== Bos taurus HSD17B12, LOC789567 protein ==

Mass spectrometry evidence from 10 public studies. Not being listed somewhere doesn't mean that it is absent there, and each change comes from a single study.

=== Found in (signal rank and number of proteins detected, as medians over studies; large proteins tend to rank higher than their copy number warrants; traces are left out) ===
- corpus luteum — #89 of 1700 (1 study)
- embryo — #550 of 1700 (1 study)
- 8-12 cell embryo — #600 of 1600 (1 study)
- blastocyst — #810 of 2200 (2 studies, 510 to 1100)
- granulosa cells — #1300 of 4100 (1 study)
- myoblasts — #1600 of 4800 (1 study)
- 4-6 cell embryo — #990 of 1600 (1 study)

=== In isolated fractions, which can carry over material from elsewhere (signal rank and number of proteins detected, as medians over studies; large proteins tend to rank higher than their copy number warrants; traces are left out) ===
- rod outer segments, membranes — #340 of 2900 (1 study)
- uterine fluid, extracellular vesicles — #460 of 2100 (1 study)
- heart, mitochondria — #730 of 3500 (1 study)

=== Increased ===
- corpus luteum of German Fleckvieh dairy cows; estrous cycle day 8-12 vs day 5-7: 3.4× (n=8)

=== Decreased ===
- corpus luteum of German Fleckvieh dairy cows; estrous cycle day >18 vs day 13-17 (regression): 2.4× (n=8)
- pools of 4 in vivo-developed embryos from Holstein donor cows; blastocyst vs 8-12 cell stage: 3.4× (n=4)

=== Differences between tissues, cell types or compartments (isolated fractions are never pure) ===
- insoluble fraction of lens cortex fiber cells from bovine lenses; outer cortex region 1 vs outer cortex region 2: 3.1× higher (n=4)